Clopidogrel carboxylic acid

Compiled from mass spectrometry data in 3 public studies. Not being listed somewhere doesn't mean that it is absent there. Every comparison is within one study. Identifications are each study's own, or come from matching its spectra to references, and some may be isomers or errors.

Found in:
drinking water (microbial community)  1 study
river water (microbial community)  1 study

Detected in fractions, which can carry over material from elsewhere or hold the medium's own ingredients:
stromatolite barrage pool water, dissolved organic matter (microbial community)  1 study